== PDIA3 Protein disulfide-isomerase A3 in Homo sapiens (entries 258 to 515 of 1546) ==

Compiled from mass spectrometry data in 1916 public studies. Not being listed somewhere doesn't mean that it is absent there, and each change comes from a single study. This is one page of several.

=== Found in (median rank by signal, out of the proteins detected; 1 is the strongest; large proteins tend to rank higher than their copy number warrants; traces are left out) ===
acute myeloid leukemia cells — rank 45 of 4300 (1 study)
CD34+ bone marrow cells — rank 44 of 4100 (1 study)
fibroblasts (Homo sapiens with Human betaherpesvirus 5) — rank 57 of 6900 (1 study)
SD-1 cells — rank 52 of 5700 (1 study)
keratinocytes — rank 44 of 4100 (6 studies, 18 to 95)
skin-derived mast cells — rank 44 of 4100 (1 study)
HFFF2 cells (Homo sapiens with Human betaherpesvirus 5) — rank 57 of 6800 (1 study)
iPS cells — rank 40 of 3400 (5 studies, 14 to 95)
Huh7 cells — rank 56 of 6500 (14 studies, middle half 30 to 62)
iPSC-derived neural cells — rank 63 of 8300 (1 study)
brain endothelial cells — rank 64 of 8500 (1 study)
kidney endothelial cells — rank 64 of 8500 (1 study)
mature monocyte-derived dendritic cells (Homo sapiens with human herpesvirus 2) — rank 43 of 3800 (1 study)
Ishikawa cells — rank 51 of 5400 (2 studies, 44 to 58)
hepatocyte-like cells — rank 40 of 3300 (1 study)
stem cell-derived cardiomyocyte aggregates — rank 44 of 4000 (1 study)
GSC456 glioblastoma stem cells — rank 59 of 7000 (1 study)
SIG-M5 cells — rank 54 of 5800 (1 study)
NCH82 cells — rank 36 of 2600 (1 study)
bone marrow leukemic blasts — rank 33 of 2200 (1 study)
HFE cells — rank 29 of 1700 (1 study)
colon mucosa — rank 44 of 3700 (4 studies, 26 to 74)
THP-1 cells (Homo sapiens with Semliki Forest virus) — rank 50 of 4900 (1 study)
leukemic stem/progenitor cells — rank 63 of 7800 (1 study)
peripheral blood AML blasts — rank 53 of 5500 (1 study)
trophectoderm-like cells — rank 67 of 8600 (1 study)
tumor — rank 57 of 6200 (1 study)
THP-1 cells — rank 48 of 4400 (19 studies, middle half 29 to 56)
honeycomb cyst airway — rank 43 of 3500 (1 study)
2102Ep cells — rank 41 of 3200 (1 study)
RD cells (Homo sapiens with Enterovirus A71) — rank 37 of 2600 (1 study)
LNCaP cells — rank 52 of 5000 (8 studies, middle half 44 to 65)
SKOV3-IP1 cells — rank 58 of 6300 (1 study)
RKO cells — rank 53 of 5200 (9 studies, middle half 26 to 76)
cortical organoids — rank 51 of 4800 (5 studies, 36 to 89)
VM-Cub-1 cells — rank 36 of 2400 (1 study)
articular chondrocytes — rank 46 of 4000 (2 studies, 43 to 50)
peripheral blood leukocytes — rank 47 of 4100 (1 study)
urothelial tumoroids — rank 46 of 3800 (1 study)
pancreatic cancer cells — rank 59 of 6300 (3 studies, 15 to 110)
bronchial epithelial cells (Homo sapiens with Severe acute respiratory syndrome-related coronavirus) — rank 55 of 5400 (1 study)
urothelial tumor cells — rank 46 of 3700 (1 study)
ovarian clear cell carcinoma cells — rank 59 of 6100 (1 study)
OPM-2 cells — rank 68 of 8100 (1 study)
SW1710 cells — rank 38 of 2500 (1 study)
CFPAC-1 cells — rank 36 of 2200 (2 studies, 26 to 45)
urothelial cells — rank 66 of 7500 (1 study)
ABC-1 cells — rank 44 of 3300 (1 study)
SUM159PT cells — rank 57 of 5600 (6 studies, 27 to 190)
MM.1S cells — rank 58 of 5600 (8 studies, middle half 42 to 80)
MKL-1 cells (Homo sapiens with Merkel cell polyomavirus) — rank 48 of 3900 (1 study)
meibomian gland carcinoma cells — rank 47 of 3800 (1 study)
trophoblast stem cells — rank 56 of 5200 (2 studies, 51 to 60)
HEK293T cells (Homo sapiens with Human immunodeficiency virus 2) — rank 22 of 820 (1 study)
lung tumor — rank 53 of 4700 (5 studies, 22 to 100)
dermal microvascular endothelial cells — rank 63 of 6700 (2 studies, 55 to 71)
HFFF-TERT fibroblasts — rank 64 of 6900 (2 studies, 62 to 66)
AGS cells — rank 56 of 5300 (3 studies, 29 to 70)
BT40 cells — rank 53 of 4600 (1 study)
colorectal cancer organoids — rank 53 of 4600 (4 studies, 11 to 74)
urothelial cells (Homo sapiens with BK polyomavirus) — rank 68 of 7500 (1 study)
myospheres — rank 39 of 2500 (1 study)
BxPC-3 cells — rank 42 of 2800 (4 studies, 27 to 60)
monocyte-derived mature dendritic cells (Homo sapiens with Human alphaherpesvirus 2) — rank 49 of 3900 (1 study)
ReN-derived astrocytes — rank 38 of 2300 (1 study)
T47D cells — rank 52 of 4300 (8 studies, middle half 37 to 55)
low-density neutrophils — rank 45 of 3200 (1 study)
medulloblastoma — rank 70 of 7700 (2 studies, 57 to 82)
pancreatic cancer cell lines — rank 47 of 3500 (1 study)
ovarian carcinoma — rank 53 of 4400 (1 study)
pelvis — rank 59 of 5400 (1 study)
SW1990 cells — rank 67 of 7000 (1 study)
skin tumor — rank 48 of 3500 (2 studies, 16 to 79)
OCI-AML3 cells — rank 53 of 4300 (3 studies, 52 to 78)
bronchial epithelial cells (Homo sapiens with Severe acute respiratory syndrome coronavirus 2) — rank 59 of 5400 (1 study)
HFFF-TERT fibroblasts (Homo sapiens with Vaccinia virus) — rank 68 of 6900 (2 studies, 65 to 70)
DLD-1 cells — rank 50 of 3800 (9 studies, middle half 32 to 63)
cardiac fibroblasts — rank 46 of 3200 (2 studies, 34 to 58)
OV231 cells — rank 69 of 7200 (1 study)
endometrial stromal cells — rank 29 of 1300 (1 study)
brown adipocytes — rank 45 of 3100 (1 study)
HEK293T cells (Homo sapiens with Human immunodeficiency virus 1) — rank 23 of 800 (1 study)
HCC1937 cells — rank 52 of 4100 (1 study)
LNCaP AI cells — rank 67 of 6700 (1 study)
synovial fibroblasts — rank 38 of 2200 (3 studies, 21 to 39)
A2780 cells — rank 64 of 6100 (4 studies, 24 to 69)
SW1463 cells — rank 76 of 8600 (1 study)
OCI-Ly1 cells — rank 73 of 7900 (1 study)
MEL202 R625G-DEG cells — rank 73 of 7900 (1 study)
ChiPS4 cells — rank 51 of 3900 (1 study)
intestinal epithelial cell monolayers — rank 61 of 5500 (1 study)
retinal pigment epithelium — rank 70 of 7100 (1 study)
H292 cells — rank 34 of 1700 (1 study)
umbilical vein endothelial cells — rank 54 of 4100 (6 studies, 19 to 83)
THP-1 macrophages (Homo sapiens with Vaccinia virus) — rank 71 of 7200 (1 study)
SW620 cells — rank 60 of 5000 (6 studies, 40 to 160)
EA.hy926 cells — rank 74 of 7900 (2 studies, 41 to 110)
C-28/I2 cells — rank 52 of 3800 (1 study)
lung microvascular endothelial cells — rank 57 of 4600 (1 study)
platelets — rank 47 of 3100 (7 studies, 39 to 170)
iPSC-derived midbrain progenitor cells — rank 69 of 6700 (1 study)
lymph node — rank 38 of 2000 (1 study)
pancreatic tumor — rank 60 of 5100 (4 studies, 45 to 79)
CD4+CCR6+ T cells — rank 60 of 5000 (1 study)
iPSC-derived microglia — rank 59 of 4800 (4 studies, 37 to 84)
primary hepatocytes — rank 60 of 4900 (3 studies, 41 to 70)
iPSC-derived cortical neurons — rank 64 of 5500 (2 studies, 48 to 80)
RPE1 cells — rank 48 of 3000 (6 studies, 36 to 72)
lymphoblastoid cells — rank 52 of 3600 (2 studies, 43 to 62)
NT2-D1 cells — rank 61 of 4800 (1 study)
U2OS cells — rank 61 of 4800 (20 studies, middle half 41 to 110)
iPSC-derived neuronal cells — rank 77 of 7600 (1 study)
SW480 cells — rank 71 of 6500 (9 studies, middle half 53 to 96)
SeAx cells — rank 52 of 3500 (1 study)
Hs68 cells — rank 30 of 1200 (1 study)
induced neurons — rank 68 of 5900 (5 studies, 51 to 120)
breast tumor — rank 51 of 3200 (9 studies, middle half 39 to 74)
LP-1 cells — rank 81 of 8100 (1 study)
LS174T cells — rank 62 of 4700 (2 studies, 44 to 80)
EOL-1 cells — rank 69 of 5900 (1 study)
KGN cells — rank 58 of 4100 (3 studies, 34 to 100)
CuFi-5 cells — rank 55 of 3700 (1 study)
A-498 cells — rank 66 of 5300 (2 studies, 41 to 92)
monocyte-derived dendritic cells — rank 42 of 2100 (1 study)
liver spheroids — rank 56 of 3700 (2 studies, 34 to 77)
iPSC-derived neurons — rank 75 of 6800 (6 studies, 20 to 130)
memory T cells — rank 68 of 5500 (1 study)
H441 cells — rank 80 of 7600 (3 studies, 40 to 120)
SK-N-BE(2) cells (Homo sapiens with Human alphaherpesvirus 3) — rank 69 of 5600 (1 study)
hTERT RPE-1 cells — rank 78 of 7100 (3 studies, 57 to 99)
kidney tubules — rank 65 of 5000 (1 study)
ileal surface epithelium — rank 30 of 1100 (1 study)
iPSC-derived cardiomyocyte differentiation culture — rank 61 of 4400 (1 study)
ascending colon — rank 44 of 2300 (1 study)
HFF-1 cells (Homo sapiens with Monkeypox virus) — rank 51 of 3000 (1 study)
SK-N-BE(2) cells — rank 75 of 6600 (2 studies, 60 to 90)
BE(2)-C cells — rank 68 of 5400 (2 studies, 41 to 96)
pluripotent stem cell-derived neurons — rank 60 of 4100 (1 study)
MRC-5 cells — rank 56 of 3500 (3 studies, 40 to 99)
WM-266-4 cells — rank 47 of 2500 (1 study)
NUGC cells — rank 45 of 2200 (1 study)
OVSAHO cells — rank 67 of 5000 (1 study)
SH-SY5Y cells — rank 80 of 7100 (16 studies, middle half 69 to 110)
bone marrow plasma cells — rank 67 of 4900 (2 studies, 19 to 120)
NIH:OVCAR-3 cells — rank 67 of 4900 (1 study)
HFF-1 cells — rank 66 of 4700 (4 studies, 28 to 210)
HT-29 cells — rank 81 of 7100 (6 studies, 36 to 190)
VL-17A cells — rank 75 of 6100 (1 study)
NCI-H2030 cells — rank 72 of 5600 (2 studies, 38 to 110)
SNU-423 cells — rank 78 of 6600 (1 study)
293T cells — rank 70 of 5400 (2 studies, 43 to 98)
NB1 cells — rank 88 of 8300 (2 studies, 70 to 110)
metastatic tumor — rank 44 of 2100 (1 study)
induced regulatory T cells — rank 57 of 3500 (1 study)
KBM-7 cells — rank 84 of 7500 (1 study)
KARPAS-45 cells — rank 56 of 3400 (1 study)
U-87 MG cells — rank 70 of 5200 (4 studies, 45 to 420)
iPSC-derived macrophages — rank 65 of 4500 (4 studies, 43 to 96)
HCA2 fibroblasts — rank 43 of 2000 (1 study)
bronchial epithelial cells — rank 59 of 3700 (3 studies, 52 to 61)
iPSC-derived cardiomyocytes — rank 66 of 4600 (8 studies, middle half 28 to 110)
iPSC-derived dopaminergic neurons — rank 91 of 8800 (1 study)
NALM-6 cells — rank 88 of 8100 (1 study)
LOUCY cells — rank 59 of 3600 (1 study)
cytotrophoblast progenitor cells — rank 53 of 2900 (1 study)
Caco-2 cells — rank 66 of 4500 (7 studies, 32 to 100)
SK-OV-3 cells — rank 58 of 3400 (6 studies, 12 to 120)
Huh7 cells (Homo sapiens with Dengue virus) — rank 42 of 1800 (1 study)
Kasumi-1 cells — rank 66 of 4500 (3 studies, 56 to 71)
EGI-1 cells — rank 75 of 5800 (1 study)
HUVEC-CS cells — rank 76 of 5900 (1 study)
MDA-MB-436 cells — rank 40 of 1600 (1 study)
medulloblastoma tumor — rank 90 of 8300 (1 study)
nasal epithelium ALI culture (Homo sapiens with Severe acute respiratory syndrome coronavirus 2) — rank 65 of 4300 (1 study)
neural stem cell spheroids — rank 51 of 2600 (1 study)
naive B cells — rank 57 of 3300 (2 studies, 47 to 67)
NBL-S cells — rank 62 of 3900 (1 study)
RPTEC/TERT1 cells — rank 58 of 3300 (2 studies, 52 to 63)
BT-549 cells — rank 76 of 5900 (4 studies, 37 to 98)
CD8+ T cells — rank 46 of 2100 (5 studies, 33 to 77)
oral squamous cell carcinoma — rank 68 of 4600 (1 study)
liver — rank 69 of 4700 (21 studies, middle half 56 to 100)
Panc 10.05 cells — rank 75 of 5500 (1 study)
OCI-AML5 cells — rank 78 of 5900 (1 study)
NCI-H1568 cells — rank 86 of 7200 (1 study)
Flp-In 293 cells — rank 89 of 7700 (1 study)
patient-derived glioblastoma cells — rank 65 of 4100 (1 study)
prostate cancer cells — rank 68 of 4500 (4 studies, 19 to 130)
NCI-H1650 cells — rank 59 of 3300 (1 study)
iPSC-derived astrocytes (Homo sapiens with JC polyomavirus) — rank 89 of 7600 (1 study)
PL45 cells — rank 51 of 2500 (1 study)
MEG-01 cells — rank 88 of 7300 (2 studies, 87 to 88)
monocyte-derived mature dendritic cells — rank 64 of 3900 (1 study)
A549 cells (Homo sapiens with Influenza A virus) — rank 86 of 7100 (4 studies, 61 to 210)
AsPC-1 cells — rank 65 of 4000 (3 studies, 65 to 97)
Ewing sarcoma xenograft tumors (Homo sapiens with Mus musculus) — rank 77 of 5600 (1 study)
SK-MEL-147 cells — rank 92 of 8000 (1 study)
maternal-fetal contact region — rank 36 of 1200 (1 study)
melanoma tumor — rank 54 of 2700 (1 study)
AC16 cells — rank 84 of 6500 (2 studies, 43 to 120)
SGBS preadipocytes — rank 53 of 2600 (1 study)
activated CD4+ T cells — rank 61 of 3400 (1 study)
HaCaT cells — rank 50 of 2300 (10 studies, middle half 46 to 72)
MDA-MB-468 cells — rank 78 of 5600 (5 studies, 60 to 200)
AML cells — rank 81 of 6000 (3 studies, 29 to 93)
colon goblet cells — rank 86 of 6800 (1 study)
BT12 cells — rank 51 of 2400 (1 study)
breast cell lines — rank 51 of 2300 (1 study)
trophectoderm stem cells — rank 58 of 3000 (1 study)
prostate tumor xenograft — rank 41 of 1500 (1 study)
Capan-2 cells — rank 52 of 2400 (3 studies, 51 to 75)
rectal cancer — rank 67 of 4000 (1 study)
UMRC-2 cells — rank 52 of 2400 (1 study)
distal colon — rank 42 of 1600 (1 study)
proximal colon — rank 42 of 1600 (1 study)
LUHMES cells — rank 74 of 4700 (2 studies, 30 to 120)
blood platelets — rank 47 of 1900 (3 studies, 39 to 70)
HCT116 cells — rank 76 of 5100 (34 studies, middle half 58 to 110)
giant cell tumor of bone cells — rank 90 of 7000 (1 study)
AMO-1 cells — rank 68 of 3900 (2 studies, 30 to 100)
iris — rank 57 of 2800 (1 study)
A1847 cells — rank 72 of 4400 (1 study)
CD8+ T cell clones — rank 58 of 2800 (1 study)
MOLT-16 cells — rank 63 of 3400 (1 study)
Huh7 cells (Homo sapiens with Poliovirus) — rank 46 of 1800 (1 study)
hepatocytes — rank 65 of 3500 (7 studies, 35 to 100)
craniopharyngioma — rank 66 of 3600 (1 study)
C1R cells — rank 52 of 2200 (1 study)
pancreatic stellate cells — rank 56 of 2600 (2 studies, 30 to 83)
MCF7 and T47D cells — rank 95 of 7400 (1 study)
HFF cells infected with parasites (Toxoplasma gondii with Homo sapiens) — rank 70 of 4000 (1 study)
RERF-LC-KJ cells — rank 63 of 3300 (1 study)
1BR3-hTERT cells — rank 95 of 7400 (1 study)
OMM2.5 cells — rank 64 of 3400 (1 study)
A431/CCKBR cells — rank 66 of 3500 (1 study)
LM3 cells — rank 81 of 5300 (1 study)
H1688 cells — rank 52 of 2200 (1 study)
CD4+ T cells — rank 58 of 2700 (5 studies, 15 to 120)
H226 cells — rank 63 of 3100 (1 study)
anterior lens capsule — rank 83 of 5500 (1 study)
SW480 and SW620 cells — rank 68 of 3700 (1 study)
IGROV1 cells — rank 81 of 5200 (1 study)
T cells — rank 69 of 3700 (7 studies, 29 to 240)
Merkel cell carcinoma xenograft tumor (Homo sapiens with Mus musculus) — rank 120 of 11000 (1 study)
MDA-MB-435 cells — rank 51 of 2000 (1 study)
podocytes — rank 58 of 2700 (2 studies, 40 to 77)
pelvis bone marrow — rank 84 of 5500 (1 study)
LN-229 cells — rank 50 of 2000 (2 studies, 48 to 53)
patient-derived tumoroids — rank 93 of 6600 (1 study)
colon — rank 68 of 3500 (10 studies, middle half 57 to 97)
A375 cells — rank 85 of 5500 (15 studies, middle half 67 to 140)
Calu-3 cells (Homo sapiens with Severe acute respiratory syndrome coronavirus 2) — rank 99 of 7400 (4 studies, 44 to 180)
HPDE cells — rank 58 of 2500 (1 study)
mature monocyte-derived dendritic cells — rank 71 of 3800 (1 study)
nasal epithelium ALI culture — rank 76 of 4300 (1 study)
kidney organoids — rank 72 of 3800 (2 studies, 69 to 75)
HFFF-TERT fibroblasts (Homo sapiens with human cytomegalovirus) — rank 89 of 5800 (1 study)
mobilized peripheral blood CD34+ cells — rank 110 of 8300 (1 study)